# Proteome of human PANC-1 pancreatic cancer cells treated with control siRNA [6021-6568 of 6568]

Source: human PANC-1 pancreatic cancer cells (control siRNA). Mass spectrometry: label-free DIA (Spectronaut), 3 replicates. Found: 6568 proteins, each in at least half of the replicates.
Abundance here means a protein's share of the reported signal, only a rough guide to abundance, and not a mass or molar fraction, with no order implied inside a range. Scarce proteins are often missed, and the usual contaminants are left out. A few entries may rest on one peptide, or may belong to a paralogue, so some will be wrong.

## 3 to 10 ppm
• ABCB6
• ABRAXAS1
• ACAD11
• AFG1L
• ALAD
• ALDH5A1
• ALKBH3
• ANGEL2
• ANKRD50
• AP3S2
• AP4E1
• AP4M1
• AP5Z1
• ARHGAP21
• ARHGEF11
• ARID2
• ARMC5
• ARMCX5
• ASF1A
• ATG2A
• ATRN
• B3GALNT1
• BAP1
• BDH1
• BLOC1S4
• BLOC1S6
• BOD1L1
• BOK
• BORCS7
• BRD1
• C2CD4C
• C3orf38
• CAMKMT
• CAPN7
• CBLL1
• CCDC174
• CCDC186
• CCDC85C
• CCL2
• CCNY
• CDC42EP2
• CDC7
• CDK12
• CDK5RAP2
• CDKN2C
• CEBPB
• CEP250
• CEP44
• CEP63
• CEP76
• CFAP36
• CHD3
• CHD5
• CHST14
• CHTF18
• CITED4
• CRCP
• CRTC2
• CSNK1E
• CSNK1G1
• CSTF2T
• CTDSP2
• CTPS2
• CUL7
• CYBA
• DACH2
• DCAF6
• DCP2
• DENND5B
• DGAT1
• DLG2
• DNAJB2
• DNAJB9
• DSCC1
• DYM
• EEF1AKMT1
• EEF2KMT
• EGFL7
• EIF1B
• EIF4EBP2
• ELF2
• ENPP4
• ENTHD1
• EPG5
• EPHA6
• ERCC6
• ESPL1
• ESRP2
• ETS1
• EYA3
• F13A1
• FAM111A
• FAM210A
• FAM219A
• FAM76B
• FAM98C
• FARP2
• FBRS
• FBXO38
• FBXO45
• FBXO7
• FEM1B
• FER
• FLCN
• FMNL3
• FOXJ3
• FPGS
• FRS2
• FSD1
• FYCO1
• GALNT4
• GFM2
• GLRX2
• GNB5
• GPATCH2
• GPSM1
• GRB10
• GSTT2/GSTT2B
• GSTZ1
• H2BC5
• HAUS8
• HEATR5A
• HECTD4
• HFE
• HGF
• HHIPL2
• HIP1R
• HOXA13/HOXC13
• HOXC10
• HSD17B8
• IFIH1
• IFRD1
• IFT122
• IFT56
• IGSF8
• IKBKB
• ILRUN
• INO80
• INPP4A
• IQSEC2
• ISG20
• ITFG2
• ITGB1BP1
• JADE3
• JUNB
• KBTBD2
• KCNAB2
• KCTD17
• KIAA1191
• KLHL11
• KMO
• KSR1
• LAMC2
• LAMTOR2
• LARP1B
• LCP1
• LEPROT
• LGR4
• LIN37
• LIPG
• LMF1
• LONP2
• LONRF2
• LRIF1
• LRP10
• LRRC42
• LRRC58
• LYNX1
• LZTR1
• MAFG
• MAP3K11
• MAP4K2
• MAPK7
• MARCHF6
• MB
• MCUB
• MED12
• MED28
• MED30
• MED31
• MEIOB
• MICALL1
• MISP
• MLKL
• MLPH
• MON1B
• MREG
• MRPL30
• MT1X
• MTF1
• MYL9
• NAGPA
• NANP
• NAT9
• NCOA3
• NCOA7
• NDFIP2
• NDUFB1
• NEK1
• NFIX
• NFRKB
• NHSL3
• NOP10
• NPHP3
• NUBPL
• NUDT15
• NUP42
• OTUB2
• OXR1
• PAM
• PARP2
• PBRM1
• PCDH7
• PDSS2
• PEX1
• PEX13
• PEX7
• PHF3
• PIAS2
• PIBF1
• PIK3CD
• PINX1
• PKNOX1/PKNOX2
• PKP4
• PLD1
• PLEKHG3
• PLPP1
• PLPP3
• PM20D2
• POC5
• POGK
• POLB
• POM121
• POMT1
• POU2F1
• PPOX
• PPP1R37
• PRAG1
• PRKCE
• PSEN2
• PSRC1
• PTPN6
• PXDC1
• R3HCC1L
• RAB11FIP1
• RAB3IL1
• RAD51
• RAD51C
• RAPGEF1
• RASA3
• RASSF3
• RBCK1
• RBKS
• RBPMS
• REEP4
• RHBDF2
• RILP
• RND3
• RNF11
• RNF115
• RNF146
• RNF216
• ROBO1
• RPAP2
• RPP21
• RTTN
• RUFY3
• SARM1
• SATB2
• SBF2
• SCYL3
• SDHAF2
• SDR39U1
• SETD1B
• SETD2
• SH2D5
• SHB
• SIDT2
• SLC12A6
• SLC25A17
• SLC25A46
• SLFN13
• SMARCA2/SMARCA4
• SMARCAL1
• SMARCD1
• SMIM13
• SMYD2
• SNX19
• SNX33
• SOCS2
• SPARC
• STAC
• STAT2
• SVIP
• TAB2
• TADA1
• TAF5L
• TAF6
• TAFAZZIN
• TAGLN
• TANK
• TBC1D8B
• TDRD12
• TDRD3
• TFPT
• TIMM10B
• TIPIN
• TMEM161A
• TMEM259
• TNC
• TRABD
• TRERF1
• TRIM24
• TRIM44
• TRMT2A
• TRMT61B
• TSC1
• TSPAN14
• TSPAN33
• TUT1
• TWNK
• UBE2J2
• ULBP3
• UNC93B1
• URGCP
• USP25
• USP32
• VAMP4
• VANGL1
• WASHC2C
• WDR24
• WDR37
• WDR47
• WDR59
• WDR7
• WNT5B
• WWC2
• ZBED5
• ZBTB43
• ZCCHC7
• ZCRB1
• ZFAND1
• ZFC3H1
• ZFYVE27
• ZMIZ1
• ZMYM2
• ZNF146
• ZNF316
• ZNF318
• ZNF384
• ZNF460
• ZNF592
• ZNF800

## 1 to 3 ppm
• ABCA3
• ADGRG2
• AGMAT
• AKIRIN1
• AMBRA1
• ANAPC11
• ANKRD46
• AP4B1
• ARNT
• ARV1
• B4GALNT1
• BMPR1A
• BNIP3
• BRAF
• BRD3
• BRD7
• C19orf47
• C1orf159
• C1orf226
• C9orf40
• CA2
• CACTIN
• CADM1
• CAMK2A
• CAMKK2
• CCDC117
• CCDC82
• CCNT2
• CEP152
• CHFR
• CLSTN1
• CMIP
• CNKSR2
• CNNM2
• CNPY4
• COL6A1
• COQ10A/COQ10B
• CRADD
• CRYL1
• DAB2
• DDX11L8/DDX12P/DDX11
• DHRS1
• DTNB/DTNA
• EPB41
• ERVK-7
• FERRY3
• FHIP1B
• FKBPL
• GDAP1
• GEMIN8
• GINS2
• GPAM
• GPBP1L1
• GPC4
• GPRIN1
• GSE1
• HABP2
• HACE1
• HYLS1
• IBTK
• IFI30
• IFT74
• IFT81
• ING5
• KANSL2
• KAT5
• KATNB1
• KCTD7
• KDM1B
• KDM4A/KDM4B
• KLF16
• KLHDC2
• KMT5A
• LACC1
• LCMT2
• MAPK4
• MARVELD2
• MCRIP2
• MED6
• MFSD8
• MIER2
• MITF
• MLXIP
• MMP2
• MPLKIP
• MT-CYB
• MT1A
• MTMR14
• NAA16
• NACC2
• NDEL1
• NDUFA1
• NEURL4
• NKIRAS2
• NLRX1
• NUDT12
• PCDHGC3
• PCOLCE2
• PECR
• PIP5K1C
• PLAUR
• PMFBP1
• PRAME
• PRICKLE3
• PTOV1
• PTRH1
• RAI1
• RBMS2
• RC3H1/RC3H2
• RCHY1
• RDH10
• RECQL5
• RELB
• RFX5
• RLF
• RNASEL
• RNF10
• RNF135
• RNF138
• RNF149
• RNF4
• RNF41
• RNF5
• RSBN1
• RWDD2B
• SASS6
• SCAI
• SESTD1
• SHC2
• SIAH1
• SKA1
• SLC25A25
• SLC9A1
• SNX21
• SSNA1
• STK17B
• STX17
• SUPT20H
• SYDE1
• TASOR2
• TEPSIN
• TEX2
• TMCO3
• TMEM131
• TMEM138
• TMEM39A
• TOPORS
• TTC12
• TTF1
• TUFT1
• UBL3
• ULK1
• UNC13D
• VWA5A
• WDFY3
• WDR81
• XPA
• YEATS2
• ZDHHC18
• ZNF131
• ZNF281
• ZNF543
• ZNF639

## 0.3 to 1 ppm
• ARHGAP19
• BRF1
• CACHD1
• CENPT
• CLCN3
• COX7C
• DROSHA
• ENTPD7
• FANCD2
• FLYWCH1
• GLRX
• KLHL26
• LPAR2
• MBLAC1
• MBOAT1
• MINK1
• MYO9A
• OLFML2A
• PI4K2B
• POLK
• PRXL2C
• PUS10
• SAP130
• SENP2
• SH3RF1
• STAT6
• SYBU
• TLE5
• TRIM16L
• UBTD2
• ZNF407

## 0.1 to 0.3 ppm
• CCSER2